# HMCN2 (Hemicentin-2) in Sus scrofa

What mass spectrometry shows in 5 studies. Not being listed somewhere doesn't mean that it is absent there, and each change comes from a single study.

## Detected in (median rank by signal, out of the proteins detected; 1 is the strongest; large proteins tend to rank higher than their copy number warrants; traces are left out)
* skeletal muscle  no. 390 of 3000 (1 study)
* small intestine submucosa  no. 640 of 1300 (1 study)
* blood plasma  no. 680 of 1000 (1 study)
* longissimus dorsi muscle  no. 3200 of 5100 (1 study)

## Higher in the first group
* abdominal sepsis with early APRV vs sham laparotomy [blood plasma of female Yorkshire pigs depleted of abundant proteins, 36 h into the experiment]: 1.8x (n=4)
* Duchenne muscular dystrophy model (DMD exon 52 deletion) vs wild type [skeletal muscle (tibialis cranialis) of 3.5-month-old pigs]: 1.8x (n=3)